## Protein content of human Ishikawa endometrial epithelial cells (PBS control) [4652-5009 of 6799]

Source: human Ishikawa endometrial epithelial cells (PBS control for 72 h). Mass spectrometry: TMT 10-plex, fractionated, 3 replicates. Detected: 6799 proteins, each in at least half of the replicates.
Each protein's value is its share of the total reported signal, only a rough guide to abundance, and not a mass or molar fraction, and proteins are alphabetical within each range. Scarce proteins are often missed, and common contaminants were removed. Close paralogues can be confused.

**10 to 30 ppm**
* AAMP – Angio-associated migratory cell protein [Q13685]
* ABCB6 – ATP-binding cassette sub-family B member 6 [Q9NP58]
* ACOX3 – Peroxisomal acyl-coenzyme A oxidase 3 [O15254]
* ACTR6 – Actin-related protein 6 [Q9GZN1]
* ADD2 – Beta-adducin [P35612]
* AGTRAP – Type-1 angiotensin II receptor-associated protein [Q6RW13]
* AIDA – Axin interactor, dorsalization-associated protein [Q96BJ3]
* AKT2 – RAC-beta serine/threonine-protein kinase [P31751]
* APOE – Apolipoprotein E [P02649]
* ARHGAP12 – Rho GTPase-activating protein 12 [Q8IWW6]
* ARMC9 – LisH domain-containing protein ARMC9 [Q7Z3E5]
* ARMCX2 – Armadillo repeat-containing X-linked protein 2 [Q7L311]
* ARNT – Aryl hydrocarbon receptor nuclear translocator [P27540]
* ARRB2 – Beta-arrestin-2 [P32121]
* ATP7A – Copper-transporting ATPase 1 [Q04656]
* ATP9B – Probable phospholipid-transporting ATPase IIB [O43861]
* BABAM1 – BRISC and BRCA1-A complex member 1 [Q9NWV8]
* BAZ2B – Bromodomain adjacent to zinc finger domain protein 2B [Q9UIF8]
* BCAS3 – BCAS3 microtubule associated cell migration factor [Q9H6U6]
* BID – BH3-interacting domain death agonist [P55957]
* BLTP1 – Bridge-like lipid transfer protein family member 1 [Q2LD37]
* C2CD2L – Phospholipid transfer protein C2CD2L [O14523]
* C2orf69 – Mitochondrial protein C2orf69 [Q8N8R5]
* CANT1 – Soluble calcium-activated nucleotidase 1 [Q8WVQ1]
* CBLL1 – E3 ubiquitin-protein ligase Hakai [Q75N03]
* CBX4 – E3 SUMO-protein ligase CBX4 [O00257]
* CCNB2 – G2/mitotic-specific cyclin-B2 [O95067]
* CCNE1 – G1/S-specific cyclin-E1 [P24864]
* CDH3 – Cadherin-3 [P22223]
* CEP192 – Centrosomal protein of 192 kDa [Q8TEP8]
* CFAP298 – Cilia- and flagella-associated protein 298 [P57076]
* CFAP418 – Cilia- and flagella-associated protein 418 [Q96NL8]
* CHML – Rab proteins geranylgeranyltransferase component A 2 [P26374]
* CHMP6 – Charged multivesicular body protein 6 [Q96FZ7]
* CHRAC1 – Chromatin accessibility complex protein 1 [Q9NRG0]
* CHTF18 – Chromosome transmission fidelity protein 18 homolog [Q8WVB6]
* CKAP2L – Cytoskeleton-associated protein 2-like [Q8IYA6]
* COPS8 – COP9 signalosome complex subunit 8 [Q99627]
* CPNE2 – Copine-2 [Q96FN4]
* CPVL – Probable serine carboxypeptidase CPVL [Q9H3G5]
* CREBBP – CREB-binding protein [Q92793]
* CSPP1 – Centrosome and spindle pole-associated protein 1 [Q1MSJ5]
* CTNND2 – Catenin delta-2 [Q9UQB3]
* DAP – Death-associated protein 1 [P51397]
* DCAF16 – DDB1- and CUL4-associated factor 16 [Q9NXF7]
* DCTD – Deoxycytidylate deaminase [P32321]
* DDX11 – ATP-dependent DNA helicase DDX11 [Q96FC9]
* DDX31 – ATP-dependent DNA helicase DDX31 [Q9H8H2]
* DOK1 – Docking protein 1 [Q99704]
* DPY19L1 – Protein C-mannosyl-transferase DPY19L1 [Q2PZI1]
* DSCC1 – Sister chromatid cohesion protein DCC1 [Q9BVC3]
* DTWD1 – tRNA-uridine aminocarboxypropyltransferase 1 [Q8N5C7]
* EEF1AKMT4 – EEF1A lysine methyltransferase 4 [P0DPD7]
* EMSY – BRCA2-interacting transcriptional repressor EMSY [Q7Z589]
* ENOSF1 – Mitochondrial enolase superfamily member 1 [Q7L5Y1]
* EPHB3 – Ephrin type-B receptor 3 [P54753]
* ERICH1 – Glutamate-rich protein 1 [Q86X53]
* ESCO2 – N-acetyltransferase ESCO2 [Q56NI9]
* FBXL12 – F-box/LRR-repeat protein 12 [Q9NXK8]
* FBXL18 – F-box/LRR-repeat protein 18 [Q96ME1]
* FRAS1 – Extracellular matrix organizing protein FRAS1 [Q86XX4]
* FZD7 – Frizzled-7 [O75084]
* GATD1 – Glutamine amidotransferase-like class 1 domain-containing protein 1 [Q8NB37]
* GET4 – Golgi to ER traffic protein 4 homolog [Q7L5D6]
* GGT1 – Glutathione hydrolase 1 proenzyme [P19440]
* GIPC1 – PDZ domain-containing protein GIPC1 [O14908]
* GTF2H2 – General transcription factor IIH subunit 2 [Q13888]
* HAUS8 – HAUS augmin-like complex subunit 8 [Q9BT25]
* HCFC2 – Host cell factor 2 [Q9Y5Z7]
* HDHD3 – Haloacid dehalogenase-like hydrolase domain-containing protein 3 [Q9BSH5]
* HMGXB4 – HMG domain-containing protein 4 [Q9UGU5]
* ICE2 – Little elongation complex subunit 2 [Q659A1]
* IFRD1 – Interferon-related developmental regulator 1 [O00458]
* IFT81 – Intraflagellar transport protein 81 homolog [Q8WYA0]
* IGSF3 – Immunoglobulin superfamily member 3 [O75054]
* KDM1B – Lysine-specific histone demethylase 2 [Q8NB78]
* KDM3A – Lysine-specific demethylase 3A [Q9Y4C1]
* KEAP1 – Kelch-like ECH-associated protein 1 [Q14145]
* KIAA2013 – Uncharacterized protein KIAA2013 [Q8IYS2]
* LAMTOR1 – Ragulator complex protein LAMTOR1 [Q6IAA8]
* LENG1 – Leukocyte receptor cluster member 1 [Q96BZ8]
* LRRC8A – Volume-regulated anion channel subunit LRRC8A [Q8IWT6]
* LSM3 – U6 snRNA-associated Sm-like protein LSm3 [P62310]
* MALSU1 – Mitochondrial assembly of ribosomal large subunit protein 1 [Q96EH3]
* MAP4K3 – Mitogen-activated protein kinase kinase kinase kinase 3 [Q8IVH8]
* MCRS1 – Microspherule protein 1 [Q96EZ8]
* MCU – Calcium uniporter protein, mitochondrial [Q8NE86]
* MED14 – Mediator of RNA polymerase II transcription subunit 14 [O60244]
* MED6 – Mediator of RNA polymerase II transcription subunit 6 [O75586]
* MIX23 – Protein MIX23 [Q4VC31]
* MMGT1 – ER membrane protein complex subunit 5 [Q8N4V1]
* MRPL54 – Large ribosomal subunit protein mL54 [Q6P161]
* MSL1 – Male-specific lethal 1 homolog [Q68DK7]
* MSRA – Mitochondrial peptide methionine sulfoxide reductase [Q9UJ68]
* MTERF4 – Transcription termination factor 4, mitochondrial [Q7Z6M4]
* MTMR12 – Myotubularin-related protein 12 [Q9C0I1]
* MTMR2 – Phosphatidylinositol-3,5-bisphosphate 3-phosphatase MTMR2 [Q13614]
* MTMR6 – Phosphatidylinositol-3,5-bisphosphate 3-phosphatase MTMR6 [Q9Y217]
* NAA11 – N-alpha-acetyltransferase 11 [Q9BSU3]
* NAA35 – N-alpha-acetyltransferase 35, NatC auxiliary subunit [Q5VZE5]
* NAB1 – NGFI-A-binding protein 1 [Q13506]
* NAXD – ATP-dependent (S)-NAD(P)H-hydrate dehydratase [Q8IW45]
* NDUFAF5 – Arginine-hydroxylase NDUFAF5, mitochondrial [Q5TEU4]
* NDUFS8 – NADH dehydrogenase [ubiquinone] iron-sulfur protein 8, mitochondrial [O00217]
* NEMP1 – Nuclear envelope integral membrane protein 1 [O14524]
* NEPRO – Nucleolus and neural progenitor protein [Q6NW34]
* NKIRAS2 – NF-kappa-B inhibitor-interacting Ras-like protein 2 [Q9NYR9]
* NOA1 – Nitric oxide-associated protein 1 [Q8NC60]
* NRCAM – Neuronal cell adhesion molecule [Q92823]
* NRDE2 – Nuclear exosome regulator NRDE2 [Q9H7Z3]
* ORMDL3 – ORM1-like protein 3 [Q8N138]
* PBX2 – Pre-B-cell leukemia transcription factor 2 [P40425]
* PEX10 – Peroxisome biogenesis factor 10 [O60683]
* PI4KB – Phosphatidylinositol 4-kinase beta [Q9UBF8]
* PIAS2 – E3 SUMO-protein ligase PIAS2 [O75928]
* PIEZO1 – Piezo-type mechanosensitive ion channel component 1 [Q92508]
* PLEKHJ1 – Pleckstrin homology domain-containing family J member 1 [Q9NW61]
* PLSCR3 – Phospholipid scramblase 3 [Q9NRY6]
* POLR2M – DNA-directed RNA polymerase II subunit GRINL1A [P0CAP2]
* PPM1F – Protein phosphatase 1F [P49593]
* PPP1R2 – Protein phosphatase inhibitor 2 [P41236]
* PPP2R2D – Serine/threonine-protein phosphatase 2A 55 kDa regulatory subunit B delta isoform [Q66LE6]
* PRKD2 – Serine/threonine-protein kinase D2 [Q9BZL6]
* PRORP – Mitochondrial ribonuclease P catalytic subunit [O15091]
* PRR14L – Protein PRR14L [Q5THK1]
* QRSL1 – Glutamyl-tRNA(Gln) amidotransferase subunit A, mitochondrial [Q9H0R6]
* RAB3GAP2 – Rab3 GTPase-activating protein non-catalytic subunit [Q9H2M9]
* RANBP9 – Ran-binding protein 9 [Q96S59]
* RASAL1 – RasGAP-activating-like protein 1 [O95294]
* RBMX2 – RNA-binding motif protein, X-linked 2 [Q9Y388]
* RCL1 – RNA 3'-terminal phosphate cyclase-like protein [Q9Y2P8]
* RIDA – 2-iminobutanoate/2-iminopropanoate deaminase [P52758]
* RMC1 – Regulator of MON1-CCZ1 complex [Q96DM3]
* RPF1 – Ribosome production factor 1 [Q9H9Y2]
* RRP7A – Ribosomal RNA-processing protein 7 homolog A [Q9Y3A4]
* SAMD1 – Sterile alpha motif domain-containing protein 1 [Q6SPF0]
* SCAF8 – SR-related and CTD-associated factor 8 [Q9UPN6]
* SDCBP – Syntenin-1 [O00560]
* SDHAF3 – Succinate dehydrogenase assembly factor 3, mitochondrial [Q9NRP4]
* SELENOO – Protein adenylyltransferase SelO, mitochondrial [Q9BVL4]
* SEMA4F – Semaphorin-4F [O95754]
* SENP1 – Sentrin-specific protease 1 [Q9P0U3]
* SIX5 – Homeobox protein SIX5 [Q8N196]
* SMCR8 – Guanine nucleotide exchange protein SMCR8 [Q8TEV9]
* SNX18 – Sorting nexin-18 [Q96RF0]
* SOX9 – Transcription factor SOX-9 [P48436]
* STX8 – Syntaxin-8 [Q9UNK0]
* SYPL1 – Synaptophysin-like protein 1 [Q16563]
* SYTL4 – Synaptotagmin-like protein 4 [Q96C24]
* TEX10 – Testis-expressed protein 10 [Q9NXF1]
* THADA – tRNA (32-2'-O)-methyltransferase regulator THADA [Q6YHU6]
* THUMPD2 – U6 snRNA (guanine-N(2))-methyltransferase THUMPD2 [Q9BTF0]
* TIFA – TRAF-interacting protein with FHA domain-containing protein A [Q96CG3]
* TM9SF1 – Transmembrane 9 superfamily member 1 [O15321]
* TMEM238 – Transmembrane protein 238 [C9JI98]
* TMEM33 – Transmembrane protein 33 [P57088]
* TRMT11 – tRNA (guanine(10)-N(2))-methyltransferase TRMT11 [Q7Z4G4]
* TTC39B – Tetratricopeptide repeat protein 39B [Q5VTQ0]
* TTYH3 – Protein tweety homolog 3 [Q9C0H2]
* TXNDC9 – Thioredoxin domain-containing protein 9 [O14530]
* UBAC1 – Ubiquitin-associated domain-containing protein 1 [Q9BSL1]
* UCHL3 – Ubiquitin carboxyl-terminal hydrolase isozyme L3 [P15374]
* UFSP2 – Ufm1-specific protease 2 [Q9NUQ7]
* UNC13B – Protein unc-13 homolog B [O14795]
* USF1 – Upstream stimulatory factor 1 [P22415]
* VHL – von Hippel-Lindau disease tumor suppressor [P40337]
* VPS26B – Vacuolar protein sorting-associated protein 26B [Q4G0F5]
* VPS33B – Vacuolar protein sorting-associated protein 33B [Q9H267]
* WDR7 – WD repeat-containing protein 7 [Q9Y4E6]
* XPR1 – Solute carrier family 53 member 1 [Q9UBH6]
* ZMIZ1 – Zinc finger MIZ domain-containing protein 1 [Q9ULJ6]
* ZNF264 – Zinc finger protein 264 [O43296]
* ZNF277 – Zinc finger protein 277 [Q9NRM2]
* ZNF316 – Zinc finger protein 316 [A6NFI3]
* ZNF670 – Zinc finger protein 670 [Q9BS34]

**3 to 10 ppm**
* ABL2 – Tyrosine-protein kinase ABL2 [P42684]
* AFAP1 – Actin filament-associated protein 1 [Q8N556]
* AHDC1 – Transcription factor Gibbin [Q5TGY3]
* ALKBH2 – DNA oxidative demethylase ALKBH2 [Q6NS38]
* ANAPC1 – Anaphase-promoting complex subunit 1 [Q9H1A4]
* ANKRD50 – Ankyrin repeat domain-containing protein 50 [Q9ULJ7]
* ARHGAP10 – Rho GTPase-activating protein 10 [A1A4S6]
* ARHGAP27 – Rho GTPase-activating protein 27 [Q6ZUM4]
* ARHGAP8 – Rho GTPase-activating protein 8 [P85298]
* ARID4A – AT-rich interactive domain-containing protein 4A [P29374]
* ARL6 – ADP-ribosylation factor-like protein 6 [Q9H0F7]
* ASAP3 – Arf-GAP with SH3 domain, ANK repeat and PH domain-containing protein 3 [Q8TDY4]
* ATG4B – Cysteine protease ATG4B [Q9Y4P1]
* ATXN7L3B – Ataxin-7-like protein 3B [Q96GX2]
* AVEN – Cell death regulator Aven [Q9NQS1]
* BAD – Bcl2-associated agonist of cell death [Q92934]
* BAP1 – Ubiquitin carboxyl-terminal hydrolase BAP1 [Q92560]
* BBS2 – BBSome complex member BBS2 [Q9BXC9]
* BCL2L13 – Bcl-2-like protein 13 [Q9BXK5]
* BRF1 – Transcription factor IIIB 90 kDa subunit [Q92994]
* BUD23 – 18S rRNA (guanine-N(7))-methyltransferase [O43709]
* C1orf174 – UPF0688 protein C1orf174 [Q8IYL3]
* C5orf22 – UPF0489 protein C5orf22 [Q49AR2]
* C6orf47 – Uncharacterized protein C6orf47 [O95873]
* CAMK2B – Calcium/calmodulin-dependent protein kinase type II subunit beta [Q13554]
* CCNA2 – Cyclin-A2 [P20248]
* CD81 – CD81 antigen [P60033]
* CDR2L – Cerebellar degeneration-related protein 2-like [Q86X02]
* CDS2 – Phosphatidate cytidylyltransferase 2 [O95674]
* CHD1L – Chromodomain-helicase-DNA-binding protein 1-like [Q86WJ1]
* CHST6 – Carbohydrate sulfotransferase 6 [Q9GZX3]
* CIZ1 – Cip1-interacting zinc finger protein [Q9ULV3]
* CLCN3 – H(+)/Cl(-) exchange transporter 3 [P51790]
* CLIC6 – Chloride intracellular channel protein 6 [Q96NY7]
* CLK1 – Dual specificity protein kinase CLK1 [P49759]
* CLPP – ATP-dependent Clp protease proteolytic subunit, mitochondrial [Q16740]
* COL4A1 – Collagen alpha-1(IV) chain [P02462]
* CRIPT – Cysteine-rich PDZ-binding protein [Q9P021]
* CRTC1 – CREB-regulated transcription coactivator 1 [Q6UUV9]
* CRYBG3 – Very large A-kinase anchor protein [Q68DQ2]
* CSPG5 – Chondroitin sulfate proteoglycan 5 [O95196]
* CYLD – Ubiquitin carboxyl-terminal hydrolase CYLD [Q9NQC7]
* DDHD2 – Triacylglycerol hydrolase DDHD2 [O94830]
* DEGS1 – Sphingolipid delta(4)-desaturase DES1 [O15121]
* DGKZ – Diacylglycerol kinase zeta [Q13574]
* DIAPH2 – Protein diaphanous homolog 2 [O60879]
* DONSON – Protein downstream neighbor of Son [Q9NYP3]
* EARS2 – Nondiscriminating glutamyl-tRNA synthetase EARS2, mitochondrial [Q5JPH6]
* EFNB1 – Ephrin-B1 [P98172]
* EIF2AK3 – Eukaryotic translation initiation factor 2-alpha kinase 3 [Q9NZJ5]
* ELF2 – ETS-related transcription factor Elf-2 [Q15723]
* EPHA1 – Ephrin type-A receptor 1 [P21709]
* EPX – Eosinophil peroxidase [P11678]
* EXOG – Nuclease EXOG, mitochondrial [Q9Y2C4]
* F8A1 – 40-kDa huntingtin-associated protein [P23610]
* FAM171A2 – Protein FAM171A2 [A8MVW0]
* FHOD1 – FH1/FH2 domain-containing protein 1 [Q9Y613]
* FYN – Tyrosine-protein kinase Fyn [P06241]
* GLE1 – mRNA export factor GLE1 [Q53GS7]
* GMIP – GEM-interacting protein [Q9P107]
* GPN1 – GPN-loop GTPase 1 [Q9HCN4]
* GSE1 – Genetic suppressor element 1 [Q14687]
* GTF3A – Transcription factor IIIA [Q92664]
* GTPBP2 – GTP-binding protein 2 [Q9BX10]
* HABP4 – Intracellular hyaluronan-binding protein 4 [Q5JVS0]
* HAUS5 – HAUS augmin-like complex subunit 5 [O94927]
* HDAC4 – Histone deacetylase 4 [P56524]
* HPS5 – BLOC-2 complex member HPS5 [Q9UPZ3]
* HSP90AA2P – Heat shock protein HSP 90-alpha A2 [Q14568]
* HSPA12A – Heat shock 70 kDa protein 12A [O43301]
* ICA1 – Islet cell autoantigen 1 [Q05084]
* IL17RA – Interleukin-17 receptor A [Q96F46]
* IPO13 – Importin-13 [O94829]
* IRF6 – Interferon regulatory factor 6 [O14896]
* ITGA2 – Integrin alpha-2 [P17301]
* JADE3 – Protein Jade-3 [Q92613]
* JAG1 – Protein jagged-1 [P78504]
* KANK1 – KN motif and ankyrin repeat domain-containing protein 1 [Q14678]
* KDM4A – Lysine-specific demethylase 4A [O75164]
* KIF18B – Kinesin-like protein KIF18B [Q86Y91]
* KIF20B – Kinesin-like protein KIF20B [Q96Q89]
* LDB1 – LIM domain-binding protein 1 [Q86U70]
* LPCAT3 – Lysophospholipid acyltransferase 5 [Q6P1A2]
* LYPLA2 – Acyl-protein thioesterase 2 [O95372]
* MAGI3 – Membrane-associated guanylate kinase, WW and PDZ domain-containing protein 3 [Q5TCQ9]
* MAN1B1 – Endoplasmic reticulum mannosyl-oligosaccharide 1,2-alpha-mannosidase [Q9UKM7]
* MAN2B2 – Epididymis-specific alpha-mannosidase [Q9Y2E5]
* MANBAL – Protein MANBAL [Q9NQG1]
* MAP3K2 – Mitogen-activated protein kinase kinase kinase 2 [Q9Y2U5]
* MAP7D1 – MAP7 domain-containing protein 1 [Q3KQU3]
* MARCHF5 – E3 ubiquitin-protein ligase MARCHF5 [Q9NX47]
* MED15 – Mediator of RNA polymerase II transcription subunit 15 [Q96RN5]
* MED17 – Mediator of RNA polymerase II transcription subunit 17 [Q9NVC6]
* MIB1 – E3 ubiquitin-protein ligase MIB1 [Q86YT6]
* MLST8 – Target of rapamycin complex subunit LST8 [Q9BVC4]
* MLYCD – Malonyl-CoA decarboxylase, mitochondrial [O95822]
* MNAT1 – CDK-activating kinase assembly factor MAT1 [P51948]
* MRGBP – MRG/MORF4L-binding protein [Q9NV56]
* MTX2 – Metaxin-2 [O75431]
* NETO2 – Neuropilin and tolloid-like protein 2 [Q8NC67]
* NOL11 – Nucleolar protein 11 [Q9H8H0]
* NR2C2AP – Nuclear receptor 2C2-associated protein [Q86WQ0]
* OARD1 – ADP-ribose glycohydrolase OARD1 [Q9Y530]
* OGFR – Opioid growth factor receptor [Q9NZT2]
* OSBPL3 – Oxysterol-binding protein-related protein 3 [Q9H4L5]
* P2RX4 – P2X purinoceptor 4 [Q99571]
* PANK1 – Pantothenate kinase 1 [Q8TE04]
* PAPOLG – Poly(A) polymerase gamma [Q9BWT3]
* PCTP – Phosphatidylcholine transfer protein [Q9UKL6]
* PDK2 – [Pyruvate dehydrogenase (acetyl-transferring)] kinase isozyme 2, mitochondrial [Q15119]
* PDP1 – [Pyruvate dehydrogenase [acetyl-transferring]]-phosphatase 1, mitochondrial [Q9P0J1]
* PDSS2 – All trans-polyprenyl-diphosphate synthase PDSS2 [Q86YH6]
* PGK2 – Phosphoglycerate kinase 2 [P07205]
* PIH1D1 – PIH1 domain-containing protein 1 [Q9NWS0]
* PLXNB1 – Plexin-B1 [O43157]
* PMM1 – Phosphomannomutase 1 [Q92871]
* PNPLA8 – Calcium-independent phospholipase A2-gamma [Q9NP80]
* POMT1 – Protein O-mannosyl-transferase 1 [Q9Y6A1]
* POP7 – Ribonuclease P protein subunit p20 [O75817]
* POTEI – POTE ankyrin domain family member I [P0CG38]
* POTEJ – POTE ankyrin domain family member J [P0CG39]
* PPIC – Peptidyl-prolyl cis-trans isomerase C [P45877]
* PRAF2 – PRA1 family protein 2 [O60831]
* PRKAB1 – 5'-AMP-activated protein kinase subunit beta-1 [Q9Y478]
* PRMT7 – Protein arginine N-methyltransferase 7 [Q9NVM4]
* PROSER2 – Proline and serine-rich protein 2 [Q86WR7]
* PTDSS2 – Phosphatidylserine synthase 2 [Q9BVG9]
* PTER – N-acetyltaurine hydrolase [Q96BW5]
* PTPMT1 – Phosphatidylglycerophosphatase and protein-tyrosine phosphatase 1 [Q8WUK0]
* RAB17 – Ras-related protein Rab-17 [Q9H0T7]
* RAB43 – Ras-related protein Rab-43 [Q86YS6]
* RABEPK – Rab9 effector protein with kelch motifs [Q7Z6M1]
* RALGPS2 – Ras-specific guanine nucleotide-releasing factor RalGPS2 [Q86X27]
* RAPH1 – Ras-associated and pleckstrin homology domains-containing protein 1 [Q70E73]
* RASAL2 – Ras GTPase-activating protein nGAP [Q9UJF2]
* RCC1L – RCC1-like G exchanging factor-like protein [Q96I51]
* REEP4 – Receptor expression-enhancing protein 4 [Q9H6H4]
* REST – RE1-silencing transcription factor [Q13127]
* RNF123 – E3 ubiquitin-protein ligase RNF123 [Q5XPI4]
* RPS19BP1 – Active regulator of SIRT1 [Q86WX3]
* RXRA – Retinoic acid receptor RXR-alpha [P19793]
* SAMD4B – Protein Smaug homolog 2 [Q5PRF9]
* SHROOM3 – Protein Shroom3 [Q8TF72]
* SLC15A4 – Solute carrier family 15 member 4 [Q8N697]
* SLC26A2 – Sulfate transporter [P50443]
* SLC44A1 – Choline transporter-like protein 1 [Q8WWI5]
* SMPD1 – Sphingomyelin phosphodiesterase [P17405]
* SNX33 – Sorting nexin-33 [Q8WV41]
* SRGAP1 – SLIT-ROBO Rho GTPase-activating protein 1 [Q7Z6B7]
* STARD10 – START domain-containing protein 10 [Q9Y365]
* STARD3NL – STARD3 N-terminal-like protein [O95772]
* STBD1 – Starch-binding domain-containing protein 1 [O95210]
* STK4 – Serine/threonine-protein kinase 4 [Q13043]
* SVBP – Small vasohibin-binding protein [Q8N300]
* SYS1 – Protein SYS1 homolog [Q8N2H4]
* TDP2 – Tyrosyl-DNA phosphodiesterase 2 [O95551]
* TMEM201 – Transmembrane protein 201 [Q5SNT2]
* TMPRSS2 – Transmembrane protease serine 2 [O15393]
* TNFRSF1A – Tumor necrosis factor receptor superfamily member 1A [P19438]
* TRAPPC1 – Trafficking protein particle complex subunit 1 [Q9Y5R8]
* TRIM16 – Tripartite motif-containing protein 16 [O95361]
* TRNAU1AP – tRNA selenocysteine 1-associated protein 1 [Q9NX07]
* TRUB2 – Pseudouridylate synthase TRUB2, mitochondrial [O95900]
* TSEN54 – tRNA-splicing endonuclease subunit Sen54 [Q7Z6J9]
* TSPAN7 – Tetraspanin-7 [P41732]
* TTC5 – Tetratricopeptide repeat protein 5 [Q8N0Z6]
* TUBAL3 – Tubulin alpha chain-like 3 [A6NHL2]
* UEVLD – Ubiquitin-conjugating enzyme E2 variant 3 [Q8IX04]
* UIMC1 – BRCA1-A complex subunit RAP80 [Q96RL1]
* URB1 – Nucleolar pre-ribosomal-associated protein 1 [O60287]
* USP1 – Ubiquitin carboxyl-terminal hydrolase 1 [O94782]
* VAV2 – Guanine nucleotide exchange factor VAV2 [P52735]
* VPS50 – Syndetin [Q96JG6]
* WASF1 – Actin-binding protein WASF1 [Q92558]
* WBP2 – WW domain-binding protein 2 [Q969T9]
* WDR19 – WD repeat-containing protein 19 [Q8NEZ3]
* WDR35 – WD repeat-containing protein 35 [Q9P2L0]
* WWOX – WW domain-containing oxidoreductase [Q9NZC7]
* YBEY – Endoribonuclease YbeY [P58557]
* YIF1A – Protein YIF1A [O95070]
* YIPF6 – Protein YIPF6 [Q96EC8]
* ZFYVE21 – Zinc finger FYVE domain-containing protein 21 [Q9BQ24]
* ZPR1 – Zinc finger protein ZPR1 [O75312]